Homo sapiens ANXA10 Annexin A10

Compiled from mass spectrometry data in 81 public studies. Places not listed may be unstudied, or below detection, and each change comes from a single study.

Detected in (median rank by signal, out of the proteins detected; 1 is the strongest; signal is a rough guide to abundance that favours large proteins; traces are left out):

• intestinal organoid monolayers (Homo sapiens with microbial community)  #120 of 6300 (1 study)
• jejunal enteroids  #140 of 6700 (1 study)
• HCCLM3 cells  #170 of 5800 (1 study)
• MKN cells  #160 of 2200 (1 study)
• pancreatic ductal adenocarcinoma xenograft (Homo sapiens with Mus musculus)  #190 of 2800 (1 study)
• PSN1 cells  #340 of 8900 (1 study)
• OE19 cells  #220 of 3200 (1 study)
• intestinal epithelial cell monolayers  #330 of 5500 (1 study)
• enteroids  #380 of 6300 (1 study)
• urothelial tumor cells  #390 of 3700 (1 study)
• pancreatic tumor epithelium  #450 of 3200 (1 study)
• urothelial tumoroids  #520 of 3800 (1 study)
• esophagus  #640 of 4600 (4 studies, 350 to 790)
• CFPAC-1 cells  #470 of 2200 (2 studies, 160 to 770)
• HPAF-II cells  #580 of 2700 (3 studies, 280 to 1100)
• HPAC cells  #920 of 6100 (1 study)
• pancreatic ductal adenocarcinoma cells  #520 of 1400 (1 study)
• pancreatic tumor  #1100 of 5100 (4 studies, 830 to 1500)
• pancreatic cancer cell lines  #920 of 3500 (1 study)
• MKN45 cells  #810 of 2400 (1 study)
• OE33 cells  #1100 of 4600 (2 studies, 300 to 2000)
• gastric cancer cell lines  #1700 of 7500 (1 study)
• bronchial epithelial cells  #1200 of 3700 (1 study)
• H1944 cells  #1000 of 2700 (1 study)
• RT-112 cells  #1000 of 2600 (2 studies, 990 to 1000)
• HT-29 cells  #1800 of 6800 (5 studies, 540 to 2200)
• pancreatic cancer cells  #1700 of 6300 (1 study)
• HCC1937 cells  #1400 of 4100 (1 study)
• urinary bladder  #1300 of 3100 (2 studies, 310 to 2200)
• Calu-3 cells (Homo sapiens with Severe acute respiratory syndrome coronavirus 2)  #2000 of 7400 (4 studies, 420 to 3900)
• A549-ACE2 cells  #1600 of 4300 (1 study)
• PC-3 cells  #2300 of 7900 (2 studies, 1300 to 3300)
• pancreatic stroma  #1900 of 5300 (1 study)
• placenta barrier model  #2200 of 7000 (1 study)
• metastatic pancreatic ductal adenocarcinoma tumor  #2300 of 7000 (1 study)
• A549-ACE2 cells (Homo sapiens with Severe acute respiratory syndrome coronavirus 2)  #1900 of 4800 (1 study)
• patient-derived tumoroids  #2300 of 6600 (1 study)
• A549-ACE2 cells (Homo sapiens with Severe acute respiratory syndrome-related coronavirus)  #2000 of 4800 (1 study)
• PC-3 and PC-3M cells  #1500 of 2600 (1 study)
• A549 cells (Homo sapiens with Influenza A virus)  #2700 of 7300 (2 studies, 2300 to 3200)
• Calu-3 cells  #2900 of 7400 (2 studies, 670 to 5100)
• BxPC-3 cells  #2000 of 3400 (1 study)
• pancreatic duct-like organoids  #2500 of 5200 (2 studies, 2400 to 2700)
• bile duct  #2600 of 4600 (1 study)
• H441 cells  #3300 of 7600 (1 study)
• coronary artery smooth muscle cells  #2400 of 3800 (1 study)
• blood neutrophils  #2500 of 4200 (2 studies, 2000 to 3000)
• colon  #2700 of 4300 (1 study)
• exocrine pancreas parenchyma  #3300 of 5900 (1 study)
• myotubes  #3400 of 4800 (1 study)
• colorectal tumor  #5300 of 10000 (1 study)
• colon organoids  #5200 of 7500 (1 study)

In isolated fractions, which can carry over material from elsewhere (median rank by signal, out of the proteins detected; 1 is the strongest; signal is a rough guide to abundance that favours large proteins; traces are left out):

• gastric mucus, mucus  #51 of 970 (1 study)
• MHCC97L cells, culture medium  #84 of 1100 (1 study)
• BxPC-3 cells, culture medium  #360 of 2600 (1 study)
• HT-29 cells, culture medium  #430 of 2200 (1 study)
• stomach, ultrafiltrate below 10 kDa  #450 of 1700 (1 study)
• COLO 205 cells, culture medium  #520 of 2200 (1 study)
• colorectal cancer organoids, culture medium  #680 of 3700 (1 study)

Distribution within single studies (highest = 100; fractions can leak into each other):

• HCC1937 cells 100, HCC1187 cells 18, HCC1569 cells 16, BT-549 cells 15, down to LCC2 cells 9
• HCC1937 cells 100, BT-549 cells 6, SUM185PE cells 6, MDA-MB-468 cells 6, down to MDA-MB-231 cells 5
• HT-29 cells 100, RKO cells 17, induced pluripotent stem cells 16
• MKN cells 100, NUGC cells 3
• CAL-33 cells 100, SK-N-AS cells 30, Jurkat cells 7
• HPAC cells 100

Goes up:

• human Calu-3 cells; SARS-CoV-2 infection (24 h) vs mock: 2.6x (n=3)
• human colorectal cancer patient-derived organoid cells; IKKα knockout vs wild type: quantified only in IKKα knockout (n=3)
• microdissected parenchymal regions of pancreas from pancreatic ductal adenocarcinoma patients; neoplastic parenchyma vs histologically healthy acinar parenchyma: 32x (n=9)
• proliferative early-passage human IMR90 lung fibroblasts; Inflachromene (5 days) vs untreated: quantified only in Inflachromene (n=3)
• human jejunal enteroids derived from adult stem cells; basal-out suspension culture vs Matrigel culture, both in differentiation medium for 6 days: 3.5x (n=4)
• human JMSU1 bladder cancer cells; erdafitinib-resistant vs parental: quantified only in resistant (n=3)
• pancreatic cells differentiated in vitro from human embryonic stem cell line HUES8; day 59 duct-like organoids vs day 13 pancreatic progenitors: 16x (n=3)
• human PC3 cells; compound T (48 h) vs DMSO: 1.8x (n=3)

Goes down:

• human Calu-3 lung adenocarcinoma cells; ancestral SARS-CoV-2 (7 days) vs UV-inactivated ancestral virus: 1.5x (n=3)
• human Calu-3 lung adenocarcinoma cells; ancestral SARS-CoV-2 (7 days) vs not infected: 1.4x (n=3)
• human Calu-3 lung adenocarcinoma cells; alpha variant SARS-CoV-2 (7 days) vs not infected: 1.5x (n=3)
• newly synthesized secreted proteins in culture medium of patient-derived colon organoids; microsatellite stable colorectal cancer vs healthy colon: 71x (n=3)
• human H1944 lung adenocarcinoma cells grown after hormone deprivation; hydrocortisone (2.75 µM, 48 h) vs vehicle: 2.9x (n=3)
• human HT-29 colorectal adenocarcinoma cells; 50 µM mitragynine (24 h) vs DMSO vehicle: 1.5x (n=5)
• primary human myotubes differentiated in culture from skeletal muscle myoblasts in serum-free medium; IGF1 supplementation vs none, day 5 of differentiation: 3x (n=4)
• primary human myotubes differentiated in culture from skeletal muscle myoblasts in serum-free medium; IGF1 supplementation vs none, day 10 of differentiation: 2.3x (n=4)
• primary human myotubes differentiated in culture from skeletal muscle myoblasts in serum-free medium; day 10 vs day 1 of differentiation, without IGF1: 5.4x (n=4)
• primary human myotubes differentiated in culture from skeletal muscle myoblasts in serum-free medium; day 10 vs day 1 of differentiation, with IGF1: 13x (n=4)
• human PSN1 pancreatic cancer cells; JNJ-64619178 plus indisulam (96 h) vs DMSO: 1.7x (n=8)
• human U251 glioblastoma cells under continuous temozolomide treatment; temozolomide for 10 days vs untreated: 3.2x (n=5)

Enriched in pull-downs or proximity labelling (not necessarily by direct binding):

• streptavidin pull-downs from a human pancreatic cell line (KP4, Suit-2 or h6c7) expressing BirA* constructs; BirA*-KRasG12V pull-down vs BirA* alone, cells on plastic dishes: quantified only in KRas plastic (n=3)

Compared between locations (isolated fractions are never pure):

• Homo sapiens; hepatic stellate cells vs hepatocytes: 46x lower (n=3)
• Homo sapiens; HT-29 cells vs iPSCs: 6.5x higher (n=3)
• Homo sapiens; liver sinusoidal endothelial cells vs hepatocytes: 120x lower (n=3)
• Homo sapiens; stroma vs tumor epithelium: 20x lower (n=15)